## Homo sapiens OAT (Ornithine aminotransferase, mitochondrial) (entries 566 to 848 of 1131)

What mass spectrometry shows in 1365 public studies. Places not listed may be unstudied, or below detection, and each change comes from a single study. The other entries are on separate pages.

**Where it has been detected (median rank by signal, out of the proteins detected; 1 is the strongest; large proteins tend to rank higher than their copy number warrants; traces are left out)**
  white matter; #1200 of 3600 (3 studies, 1100 to 1900)
  fibroblasts (Homo sapiens with Murine respirovirus); #1700 of 7300 (1 study)
  THP-1 cells; #1400 of 4800 (17 studies, middle half 1000 to 1700)
  brain organoids (Homo sapiens with Oropouche virus); #1500 of 5200 (1 study)
  ovarian tumor; #1800 of 7300 (3 studies, 1700 to 1800)
  P12-ICHIKAWA cells; #1200 of 3300 (1 study)
  3D bone model; #1200 of 3300 (1 study)
  A549-ACE2 cells (Homo sapiens with Severe acute respiratory syndrome coronavirus 2); #1600 of 5700 (3 studies, 350 to 1900)
  teratoma; #1200 of 3400 (1 study)
  MOLM-13 cells; #1400 of 4800 (4 studies, 480 to 2400)
  sensorimotor cortex; #1200 of 3200 (1 study)
  HPAF-II cells; #1100 of 2700 (3 studies, 710 to 1500)
  amnion; #950 of 2100 (1 study)
  A549-ACE2 cells (Homo sapiens with Severe acute respiratory syndrome-related coronavirus); #1600 of 5700 (1 study)
  neuroepithelial stem cells; #1200 of 3200 (1 study)
  peripheral blood AML blasts; #1600 of 5500 (1 study)
  entorhinal cortex; #1500 of 4800 (1 study)
  CFPAC-1 cells; #980 of 2200 (2 studies, 890 to 1100)
  RPTEC/TERT1 cells; #1200 of 3300 (2 studies, 910 to 1500)
  adipocytes; #1300 of 3700 (2 studies, 690 to 1900)
  A549 cells (Homo sapiens with Severe acute respiratory syndrome coronavirus 2); #1300 of 4100 (4 studies, 950 to 1700)
  hCMEC/D3 cells; #1600 of 5500 (2 studies, 1400 to 1700)
  ReN-derived astrocytes; #1000 of 2300 (1 study)
  LM3 cells; #1500 of 5300 (1 study)
  breast; #1400 of 4200 (4 studies, 1200 to 1800)
  B-ALL cells; #910 of 1800 (1 study)
  liver; #1500 of 4700 (20 studies, middle half 1100 to 1800)
  OMM2.3 cells; #1200 of 3300 (1 study)
  perirhinal cortex; #1500 of 4900 (1 study)
  iPSC-derived cardioids; #1500 of 4600 (1 study)
  iPSC-derived macrophages; #1400 of 4500 (4 studies, 1000 to 1800)
  LUHMES cells; #1500 of 4700 (2 studies)
  pancreatic islets; #1500 of 4700 (3 studies, 1400 to 2400)
  IMR-32 cells; #1200 of 3200 (1 study)
  bile duct; #1500 of 4600 (1 study)
  THP-1 macrophages; #1500 of 4900 (7 studies, 760 to 2100)
  anterior lens capsule; #1600 of 5500 (1 study)
  melanoma; #1900 of 7300 (3 studies, 1900 to 2000)
  MV4-11 cells; #1800 of 6700 (5 studies, 1200 to 3400)
  MKN cells; #1000 of 2200 (1 study)
  KARPAS-45 cells; #1300 of 3400 (1 study)
  CA1 region of hippocampus; #1600 of 5300 (1 study)
  PNT1A cells; #1600 of 5300 (1 study)
  pancreatic stroma; #1600 of 5300 (1 study)
  PL-21 cells; #1700 of 5700 (1 study)
  thoracic aorta; #1900 of 6800 (1 study)
  MUTZ-3 cells; #1500 of 4200 (1 study)
  OCI cells; #1200 of 2900 (1 study)
  PeTa cells; #1400 of 3700 (1 study)
  mammary xenograft tumor (Homo sapiens with Mus musculus); #2100 of 8100 (1 study)
  NCH82 cells; #1200 of 2600 (1 study)
  cytotrophoblast progenitor cells; #1200 of 2900 (1 study)
  meningioma; #1100 of 2100 (1 study)
  OCI-Ly1 cells; #2000 of 7900 (1 study)
  metastatic tumor; #1100 of 2100 (1 study)
  peripheral blood leukemia cells; #1700 of 5600 (3 studies, 1700 to 1800)
  olfactory bulb; #1300 of 3000 (2 studies, 1200 to 1400)
  T cells; #1500 of 3900 (6 studies, 790 to 2800)
  AC16 cells (Homo sapiens with Severe acute respiratory syndrome coronavirus 2); #1600 of 4400 (1 study)
  esophagus; #1400 of 3400 (5 studies, 590 to 2100)
  iris; #1300 of 2800 (1 study)
  iPSC-derived podocytes; #1400 of 3400 (1 study)
  epidermis of skin equivalent; #1400 of 3700 (1 study)
  pancreas; #1800 of 5400 (4 studies, 1600 to 1900)
  Mono-Mac-6 cells; #1900 of 6000 (1 study)
  middle temporal gyrus; #1400 of 3200 (1 study)
  AML cells; #1800 of 5800 (4 studies, 540 to 2400)
  THP-1 cells (Homo sapiens with Mycobacterium marinum); #1300 of 3100 (1 study)
  THP-1 macrophages (Homo sapiens with Vaccinia virus); #2100 of 7200 (1 study)
  carotid atherosclerotic plaque; #1600 of 4400 (1 study)
  hepatocyte spheroids; #1500 of 3700 (1 study)
  ovarian clear cell carcinoma cells; #1900 of 6100 (1 study)
  colorectal tumor; #1600 of 4000 (5 studies, 1100 to 1900)
  CD8+ CAR-T cells; #2000 of 6400 (1 study)
  LGG275 astrocytoma cells; #1800 of 5300 (1 study)
  Jurkat cells; #2000 of 6500 (13 studies, middle half 1200 to 2300)
  rectal cancer; #1600 of 4000 (1 study)
  synovial membrane; #2100 of 7000 (1 study)
  trigeminal ganglion; #1200 of 2300 (1 study)
  H1688 cells; #1200 of 2200 (1 study)
  primary hepatocytes; #1800 of 4900 (3 studies, 1000 to 1900)
  iPSC-derived neuronal cells; #2200 of 7600 (1 study)
  AML blasts; #1900 of 5800 (2 studies, 1700 to 2200)
  thyroid; #1200 of 2200 (1 study)
  medulloblastoma tumor; #2300 of 8300 (1 study)
  hepatocytes; #1500 of 3500 (7 studies, 1000 to 1700)
  exocrine pancreas; #2000 of 5800 (2 studies, 1800 to 2100)
  CD4+ CAR-T cells; #1900 of 5100 (1 study)
  thyroid gland; #1700 of 4100 (2 studies, 1600 to 1700)
  brown adipocytes; #1400 of 3100 (1 study)
  low-density neutrophils; #1500 of 3200 (1 study)
  dorsolateral prefrontal cortex; #1400 of 2800 (1 study)
  lung; #1900 of 5300 (6 studies, 920 to 3500)
  dermis; #1300 of 2500 (2 studies)
  medulloblastoma; #2300 of 7700 (2 studies)
  DAOY cells; #2100 of 5900 (2 studies, 1600 to 2500)
  pancreatic neuroendocrine neoplasm; #2200 of 7000 (1 study)
  colon mucosa; #1600 of 3700 (4 studies, 1400 to 1800)
  WaGa cells (Homo sapiens with Merkel cell polyomavirus); #1700 of 4200 (1 study)
  cerebellum; #1700 of 3700 (4 studies, 1000 to 2100)
  NUGC-4 cells; #1300 of 2300 (1 study)
  urothelial cells (Homo sapiens with BK polyomavirus); #2300 of 7500 (1 study)
  urothelial cells; #2300 of 7500 (1 study)
  pancreatic tumor stroma; #1200 of 1900 (1 study)
  stem cell-derived islets; #1900 of 4700 (1 study)
  CD8+ T cells; #1500 of 2900 (1 study)
  MM6 cells; #2100 of 5900 (1 study)
  oral squamous cell carcinoma; #1900 of 4600 (1 study)
  temporal cortex; #1900 of 4800 (2 studies, 1800 to 2100)
  CD34+ bone marrow cells; #1800 of 4100 (1 study)
  bone marrow plasma cells; #2000 of 4900 (2 studies, 1500 to 2500)
  amygdala; #1200 of 1700 (1 study)
  MDA-MB-436 cells; #1100 of 1600 (1 study)
  left atrium; #2100 of 5300 (1 study)
  esophageal epithelium; #1400 of 2500 (1 study)
  OMM2.5 cells; #1700 of 3400 (1 study)
  exocrine pancreas parenchyma; #2200 of 5900 (1 study)
  anus; #1500 of 2600 (1 study)
  VL-17A cells; #2300 of 6100 (1 study)
  embryoid bodies; #2500 of 7200 (1 study)
  OCI-AML3 cells; #1900 of 4300 (3 studies, 1600 to 2600)
  heart; #1600 of 3000 (2 studies, 940 to 2300)
  Burkitt lymphoma tumor; #2100 of 4900 (1 study)
  NUGC cells; #1400 of 2200 (1 study)
  parietal cortex; #1800 of 3700 (1 study)
  leukemic stem/progenitor cells; #2600 of 7800 (1 study)
  high-grade glioma; #1700 of 3500 (2 studies, 1100 to 2400)
  right atrium; #2200 of 5200 (2 studies, 2100 to 2300)
  colon; #2000 of 4400 (6 studies, 1700 to 2100)
  BT40 cells; #2000 of 4600 (1 study)
  cardiac microtissue; #1700 of 3300 (1 study)
  occipital cortex; #1900 of 3800 (1 study)
  neural stem cell spheroids; #1600 of 2600 (1 study)
  monocytes; #1600 of 2800 (1 study)
  HMy2.C1R cells; #2700 of 7700 (1 study)
  right atrial appendage; #1900 of 3900 (1 study)
  liver spheroids; #2400 of 5900 (1 study)
  ML-2 cells; #2400 of 5800 (1 study)
  meninges; #1600 of 2800 (2 studies, 1600 to 1700)
  H1944 cells; #1600 of 2700 (1 study)
  pancreatic tumor epithelium; #1800 of 3200 (1 study)
  colorectal adenoma; #2300 of 5200 (2 studies)
  temporal lobe; #2000 of 3800 (1 study)
  infrarenal aorta; #1500 of 2300 (1 study)
  skin; #2000 of 3700 (7 studies, 1300 to 2200)
  TEX cells; #2600 of 6800 (1 study)
  pleura; #2400 of 5500 (1 study)
  patient-derived glioblastoma cells; #2100 of 4100 (1 study)
  UPMD2 cells; #1800 of 3200 (1 study)
  RPMI-8226 cells; #2600 of 6200 (2 studies)
  EBC-1 cells; #2800 of 7100 (1 study)
  MKL-1 cells (Homo sapiens with Merkel cell polyomavirus); #2100 of 3900 (1 study)
  JJN-3 cells; #3100 of 8400 (1 study)
  mobilized peripheral blood CD34+ cells; #3000 of 8300 (1 study)
  monocytes (Homo sapiens with Zika virus); #1800 of 2800 (1 study)
  LNCaP cells; #2700 of 6600 (3 studies, 2000 to 3000)
  D283 Med cells; #3300 of 9600 (1 study)
  metastatic pancreatic ductal adenocarcinoma tumor; #2800 of 7000 (1 study)
  sonicate fluid; #1800 of 2700 (1 study)
  skeletal muscle; #1800 of 2700 (1 study)
  femoral artery; #2100 of 3600 (1 study)
  Ewing sarcoma cells; #3000 of 7300 (1 study)
  CD34+ hematopoietic stem/progenitor cells; #2900 of 7000 (1 study)
  cardiac organoids; #2500 of 5000 (2 studies, 2300 to 2700)
  mitral valve; #1900 of 3000 (1 study)
  tumor; #2800 of 6200 (1 study)
  OE19 cells; #2000 of 3200 (1 study)
  tonsil; #2500 of 5000 (1 study)
  pheochromocytoma cells; #2200 of 3600 (1 study)
  testis; #2700 of 5700 (1 study)
  iPSC-derived midbrain progenitor cells; #3000 of 6700 (1 study)
  Ewing sarcoma xenograft tumors (Homo sapiens with Mus musculus); #2700 of 5600 (1 study)
  urinary bladder; #2500 of 4600 (1 study)
  Merkel cell carcinoma xenograft tumor (Homo sapiens with Mus musculus); #3800 of 11000 (1 study)
  pluripotent stem cell-derived neurons; #2400 of 4100 (1 study)
  myocardium; #2900 of 6000 (1 study)
  naive T cells; #2800 of 5400 (1 study)
  motor cortex; #2100 of 3000 (1 study)
  BT-474 cells; #3000 of 6100 (3 studies, 2400 to 3500)
  left ventricle; #3000 of 6200 (3 studies, 2200 to 3400)
  H4 neuroglioma cells; #2200 of 3500 (1 study)
  NB4 cells; #2700 of 4900 (2 studies, 2000 to 3400)
  EOL-1 cells; #3000 of 5900 (1 study)
  memory T cells; #2900 of 5500 (1 study)
  peripheral blood leukocytes; #2500 of 4100 (1 study)
  honeycomb cyst airway; #2400 of 3500 (1 study)
  KBM-7 cells; #3600 of 7500 (1 study)
  stem cell-derived cardiomyocyte aggregates; #2600 of 4000 (1 study)
  peripheral blood mononuclear cells; #3300 of 5900 (1 study)
  bronchoalveolar lavage fluid; #3000 of 4600 (1 study)
  interventricular septum; #3200 of 5400 (1 study)
  heart left ventricle; #3700 of 6800 (2 studies, 3400 to 3900)
  kidney organoids; #2900 of 4200 (1 study)
  TIG-3 cells; #3700 of 6700 (1 study)
  LM2 cells; #4300 of 7400 (1 study)

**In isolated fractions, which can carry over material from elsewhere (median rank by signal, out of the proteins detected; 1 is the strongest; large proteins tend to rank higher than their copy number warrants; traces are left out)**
  DOK cells, migrasomes; #14 of 2300 (1 study)
  HEK293T cells, mitochondria; #37 of 2800 (3 studies, 9 to 45)
  K562 cells, mitochondria soluble fraction; #35 of 2200 (1 study)
  SH-SY5Y cells, mitochondria; #44 of 3000 (1 study)
  fibroblasts, mitochondria; #42 of 2300 (1 study)
  HEK293 cells, mitochondria; #50 of 2900 (7 studies, 9 to 280)
  U2OS cells, mitochondrial membranes; #62 of 3600 (1 study)
  induced pluripotent stem cells, mitochondria-enriched membranes; #65 of 3300 (1 study)
  HCT116 cells, mitochondria; #40 of 1000 (1 study)
  MDA-MB-231 cells, membranes; #100 of 4300 (1 study)
  HEK293 cells, soluble fraction; #110 of 4300 (1 study)
  fibroblasts, mitochondria-enriched membranes; #90 of 3100 (1 study)
  U2OS cells, mitochondria-enriched membranes; #100 of 3900 (1 study)
  HAP1 cells, mitochondria; #110 of 2700 (1 study)
  HEK293F cells, microsomes; #130 of 3500 (1 study)
  glioblastoma cells, mitochondria-associated membranes; #200 of 7500 (1 study)
  MIA PaCa-2 cells, soluble fraction; #100 of 2000 (1 study)
  umbilical vein endothelial cells, mitochondria (Homo sapiens with Acinetobacter baumannii); #120 of 2600 (1 study)
  IMR-90 cells, soluble fraction; #210 of 7100 (1 study)
  HEK293F cells, cytoplasm; #230 of 5700 (1 study)
  PC-3 cells, membranes; #210 of 4600 (1 study)
  MCF-12F cells, mitochondria; #140 of 2100 (1 study)
  Caco-2 cells, culture medium; #140 of 2000 (1 study)
  SHEP21N cells, membranes; #180 of 3200 (1 study)
  U2OS cells, mitochondria; #150 of 2100 (1 study)
  HEK293 cells, nucleoplasm; #220 of 3700 (2 studies, 200 to 250)
  iPSC-derived cortical neurons, insoluble fraction; #220 of 3200 (1 study)
  HEK293T cells, mitoribosomes; #95 of 580 (1 study)
  HEK293 cells, exported nanoparticle-condensate complexes; #200 of 2500 (1 study)
  HCT116 cells, nucleus; #260 of 4100 (2 studies, 220 to 300)
  HCT116 cells, cytoplasm; #240 of 3000 (2 studies, 210 to 270)
  umbilical vein endothelial cells, mitochondria; #240 of 2900 (1 study)
  HEK293T cells, lysosomes; #240 of 2700 (1 study)
  U2OS cells, SDS-insoluble fraction; #150 of 1000 (1 study)
  C-33 A cells, cytoplasm; #230 of 2300 (1 study)
  Caco-2 cells, membranes; #250 of 2600 (1 study)
  RPE1 cells, DNA-protein cross-links; #230 of 2200 (1 study)
  K562 cells, NP-40-soluble fraction; #380 of 5400 (1 study)
  substantia nigra, synaptosomes; #180 of 1100 (1 study)
  SH-SY5Y cells, cell surface; #280 of 2300 (1 study)
  K562 cells, lysosomes; #360 of 3700 (1 study)
  L363 cells, cell surface; #340 of 3000 (1 study)
  trophectoderm stem cells, nanovesicles; #290 of 2100 (1 study)
  K562 cells, lysosomal insoluble fraction; #400 of 3600 (1 study)
  engineered vascular tissue, ECM-enriched extract (guanidine); #610 of 7800 (1 study)
  SK-OV-3 cells, extracellular vesicles; #240 of 1200 (1 study)
  K562 cells, mitochondria insoluble fraction; #370 of 2700 (1 study)
  fibroblasts, organelles; #590 of 6700 (1 study)
  retina, lysis buffer extract; #500 of 4400 (1 study)
  naive pluripotent stem cells, chromatin; #620 of 5600 (1 study)
  fibroblasts, organelles (Homo sapiens with Murine respirovirus); #680 of 6700 (1 study)
  LAPC-4 cells, extracellular vesicles; #630 of 5600 (1 study)
  foreskin fibroblasts, cytoplasm; #680 of 5900 (1 study)
  substantia nigra, neuromelanin granules; #380 of 1800 (1 study)
  N/TERT keratinocytes, cell surface; #480 of 2800 (1 study)
  T47D cells, mitochondria; #420 of 2100 (1 study)
  HD-MB03 cells, nucleus; #430 of 2200 (1 study)
  angular gyrus, sarkosyl-insoluble fraction; #820 of 7500 (1 study)
  retina, RIPA buffer extract; #650 of 4600 (1 study)
  MDA-MB-231 cells, mitochondria; #440 of 2100 (1 study)
  MIA PaCa-2 cells, membranes; #470 of 2300 (1 study)
  engineered vascular tissue, soluble extract; #890 of 8100 (1 study)
  fibroblasts, nucleus; #810 of 6600 (1 study)
  HNSCC cell lines, culture medium; #560 of 3000 (1 study)
  BEAS-2B cells, cytoplasm; #650 of 3800 (1 study)
  fibroblasts, nucleus (Homo sapiens with Murine respirovirus); #900 of 6600 (1 study)
  NCCIT cells, membranes; #640 of 3400 (1 study)
  kidney organoids, cellular fraction; #720 of 4100 (1 study)
  virions (Human betaherpesvirus 5 with Homo sapiens); #490 of 1800 (1 study)
  AMO-1 cells, cell surface; #630 of 3000 (2 studies, 320 to 940)
  16HBE14o- cells, microvesicles; #710 of 3800 (1 study)
  kidney organoids, extracellular matrix; #720 of 3500 (1 study)
  brain, sarkosyl-insoluble fraction; #650 of 2500 (1 study)
  T128 cells, cell surface; #690 of 2800 (1 study)
  vascular smooth muscle cells, extracellular vesicles; #820 of 3900 (1 study)
  PC-3 cells, extracellular vesicles; #800 of 3600 (1 study)
  virions (Zaire ebolavirus with Homo sapiens); #790 of 3300 (1 study)
  angular gyrus, Sarkosyl-soluble fraction; #900 of 4000 (1 study)
  retinal pigment epithelium, mitochondria-enriched fraction; #940 of 4100 (1 study)
  HCT116 cells, membranes; #820 of 3100 (2 studies, 610 to 1000)
  BLaER1 cells, chromatin; #1000 of 4800 (1 study)
  HEK293T cells, microsomes; #1200 of 6400 (1 study)
  pancreatic cancer cell lines, cell surface; #920 of 3600 (1 study)
  KM12L4a cells, culture medium; #820 of 2700 (1 study)
  spinal cord, synaptoneurosomes; #1400 of 5500 (1 study)
  MDA-MB-231 cells, cytosol; #1200 of 4200 (1 study)
  Huh7 cells, cytoplasm; #1400 of 5700 (1 study)

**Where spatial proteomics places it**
  mitochondrion; U2OS cells, NCI-H1975 cells, NCI-H2009 cells, Flp-In 293 cells, MRC-5 cells, fibroblasts, HFFF2 cells, liver, HEK293 cells, SGBS adipocytes, THP-1 cells, iNeurons, CFBE41o- cells, A549 cells